Simc1 – SUMO-interacting motif-containing protein 1, Mus musculus

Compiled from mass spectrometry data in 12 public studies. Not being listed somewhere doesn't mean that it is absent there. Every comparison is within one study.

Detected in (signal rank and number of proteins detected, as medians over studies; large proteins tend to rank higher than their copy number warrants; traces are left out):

round spermatids  rank 2400 of 5200 (1 study)
IMG microglial cells  rank 4400 of 8300 (1 study)
hepatoma cells  rank 5000 of 8600 (1 study)

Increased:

TLR9 ligand added vs none, in wild-type B cells stimulated with anti-IgM and anti-CD40 — splenic CD23+ B cells from mice, purified and stimulated in vitro — 1.3-fold (n=4)
CD3/CD28 stimulation for 48 h vs not stimulated, Foxk1 knockout — CD8+ T cells from wild-type mice — 2.9-fold (n=4)
CYLD-deficient vs wild-type, day 3 of reprogramming — mouse embryonic fibroblasts and early iPSC colonies during reprogramming with Yamanaka factors — 1.6-fold (n=3)
CYLD-deficient vs wild-type, day 4 of reprogramming — mouse embryonic fibroblasts and early iPSC colonies during reprogramming with Yamanaka factors — 2-fold (n=3)

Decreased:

PD184352 (2 uM) vs no inhibitor, both GP33-stimulated for 24 h — CD8 T cells sorted from lymph nodes of P14 TCR-transgenic mice after in vitro peptide stimulation — 3-fold (n=3)
Elp3 knockout vs control, both with 50 nM rapamycin — mouse EPP2 pancreatic cancer cells with doxycycline-induced Cas9 — 1.7-fold (n=5)
6-AN/Cys@ZIF-8 (24 h) vs untreated — mouse Hepa1-6 hepatoma cells — 1.7-fold (n=4)

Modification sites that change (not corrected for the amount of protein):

S1122 phosphorylation (E9Q6E9): day 3 vs day 1 after plating, wild-type Erk1 — mouse NIH3T3 cell clones stably expressing human Erk1 — 3.7-fold lower (n=3)
S593 phosphorylation (E9Q6E9): 72 h of epiblast-like cell induction vs untreated — mouse embryonic stem cells (E14TG2a) differentiated towards epiblast-like cells — 3.1-fold higher (n=4)
S598 phosphorylation (E9Q6E9): 72 h of epiblast-like cell induction vs untreated — mouse embryonic stem cells (E14TG2a) differentiated towards epiblast-like cells — 4.1-fold higher (n=4)
S8 and/or S11 phosphorylation (E9Q6E9): Ybx1 shRNA knockdown vs non-targeting shRNA — mouse Ba/F3 pro-B cells expressing JAK2 V617F — 1.5-fold higher (n=4)